Snap29 – Synaptosomal-associated protein 29 in Rattus norvegicus

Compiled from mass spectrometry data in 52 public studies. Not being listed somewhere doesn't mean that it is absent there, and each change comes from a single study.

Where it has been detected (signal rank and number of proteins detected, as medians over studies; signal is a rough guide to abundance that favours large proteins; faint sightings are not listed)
- PC12 cells	no. 850 of 3700 (2 studies, 36 to 1700)
- spleen	no. 1000 of 2600 (1 study)
- visual cortex	no. 960 of 1900 (1 study)
- neurointermediate lobe of pituitary	no. 2000 of 7400 (2 studies, 1900 to 2000)
- spermatids	no. 1600 of 4200 (1 study)
- cultured neuronal cells	no. 2100 of 6300 (1 study)
- spinal cord	no. 2100 of 6200 (3 studies, 730 to 2200)
- glomerulus	no. 2200 of 6200 (1 study)
- oligodendrocyte precursor cells	no. 1600 of 3400 (1 study)
- hippocampus	no. 2000 of 4600 (6 studies, 1200 to 2800)
- cerebellar white matter	no. 2000 of 4900 (1 study)
- kidney tubules	no. 2400 of 5900 (1 study)
- NR8383 cells	no. 2400 of 6000 (1 study)
- spermatocytes	no. 2100 of 4300 (1 study)
- cardiomyocytes	no. 2200 of 4700 (2 studies, 1800 to 2600)
- lung	no. 2800 of 7600 (2 studies, 2600 to 3000)
- INS-1 cells	no. 2300 of 5000 (1 study)
- nucleus accumbens	no. 2600 of 5900 (2 studies, 2400 to 2700)
- lateral septum	no. 2000 of 3800 (1 study)
- cortical neurons	no. 2000 of 3300 (2 studies, 1400 to 2600)
- trigeminal ganglion	no. 2400 of 4800 (1 study)
- testis	no. 1900 of 2900 (3 studies, 1600 to 2900)
- cerebellum molecular layer	no. 2600 of 5100 (1 study)
- INS-1 832/13 cells	no. 2000 of 3200 (1 study)
- medial amygdala	no. 2400 of 4500 (1 study)
- medial prefrontal cortex	no. 2400 of 4500 (1 study)
- Sertoli cells	no. 2400 of 4400 (1 study)
- brain	no. 2200 of 3300 (1 study)
- liver	no. 2200 of 3400 (5 studies, 1400 to 2900)
- heart	no. 2700 of 4400 (5 studies, 1200 to 3400)
- INS-1E cells	no. 4200 of 10000 (1 study)
- right atrium	no. 3100 of 5700 (1 study)
- primitive heart tube	no. 3500 of 7100 (1 study)
- kidney	no. 3000 of 5100 (3 studies, 2000 to 3600)
- left ventricle	no. 3200 of 5400 (1 study)
- cerebral cortex	no. 2700 of 3900 (1 study)
- left atrium	no. 3400 of 5600 (1 study)
- right ventricle	no. 3300 of 5300 (1 study)
- heart primordium	no. 3900 of 7200 (1 study)
- frontal cortex	no. 3900 of 6700 (1 study)
- bone marrow mesenchymal stromal cells	no. 4400 of 7300 (1 study)

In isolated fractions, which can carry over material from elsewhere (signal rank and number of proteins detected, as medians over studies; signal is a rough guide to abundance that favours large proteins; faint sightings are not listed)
- brain, synaptic vesicles	no. 280 of 2300 (2 studies, 260 to 310)

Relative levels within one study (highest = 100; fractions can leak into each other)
- fractions of INS-1E cells: cytoplasm 100, whole 57, membranes 48, nucleus 22

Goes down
- rat INS-1E insulinoma cells | thapsigargin 200 nM (24 h) vs untreated | 1.4-fold (n=2)

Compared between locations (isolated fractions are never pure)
- Rattus norvegicus brain | synaptic vesicle fraction vs synaptosome fraction | 30-fold higher (n=3)
- Rattus norvegicus INS-1E cells | nucleus vs total lysate | 2.4-fold lower (n=3)

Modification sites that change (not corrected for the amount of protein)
- S163 phosphorylation (Q9Z2P6): differentiated rat L6 myotubes | DNP vs untreated | quantified only in DNP (n=4)
- S163 phosphorylation (Q9Z2P6): differentiated rat L6 myotubes | aripiprazole vs untreated | quantified only in aripiprazole (n=4)